# mnmE – tRNA modification GTPase MnmE, Escherichia coli

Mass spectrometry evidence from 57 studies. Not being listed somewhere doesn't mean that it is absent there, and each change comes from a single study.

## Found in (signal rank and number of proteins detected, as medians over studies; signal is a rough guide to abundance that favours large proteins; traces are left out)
• cultured cells (Escherichia coli with Escherichia virus T7) [rank 820 of 2700 (1 study)]
• cultured cells (Escherichia coli with Escherichia phage hildybeyeler) [rank 900 of 2400 (1 study)]
• cultured cells (Escherichia coli with Piromyces finnis) [rank 770 of 1600 (1 study)]
• cultured cells [rank 830 of 1800 (50 studies, middle half 720 to 1000)]
• cultured cells (Escherichia coli with Eggerthella lenta) [rank 720 of 1300 (1 study)]
• biofilm [rank 1000 of 2100 (2 studies, 920 to 1100)]

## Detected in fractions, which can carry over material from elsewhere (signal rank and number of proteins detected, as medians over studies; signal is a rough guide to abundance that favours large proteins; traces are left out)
• cultured cells, membrane vesicles [rank 330 of 1500 (1 study)]
• cultured cells, membrane vesicles, gradient fraction 10 [rank 300 of 1100 (1 study)]
• cultured cells, membrane vesicles, gradient fraction 8 [rank 410 of 2000 (1 study)]
• cultured cells, soluble high molecular weight fraction [rank 430 of 1800 (1 study)]
• cultured cells, membrane vesicles, gradient fraction 7 [rank 500 of 2000 (1 study)]
• cultured cells, membrane vesicles, gradient fraction 11 [rank 510 of 1900 (1 study)]
• cultured cells, membranes [rank 580 of 2000 (1 study)]
• cultured cells, protein aggregates [rank 660 of 2400 (1 study)]

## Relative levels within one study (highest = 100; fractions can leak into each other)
• fractions of cultured cells: membrane vesicles 100, membrane vesicles, gradient fraction 8 100, membrane vesicles, gradient fraction 10 78, membrane vesicles, gradient fraction 7 76, down to membrane vesicles, gradient fraction 3 39

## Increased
• rpoB H526Y mutant vs wild type, in Escherichia coli MG1655 cultures grown to mid-log phase: 1.8x (n=3)

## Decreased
• periplasmic hGH production (PhoA signal peptide) vs empty vector, in Escherichia coli W3110 Δrha cells carrying a rhamnose-inducible expression vector, grown in LB: quantified only in empty vector (n=3)
• hfq deletion vs wild type, in Escherichia coli K-12 MG1655 cells grown in Gutnick minimal medium and nitrogen-starved for 24 h: 1.3x (n=3)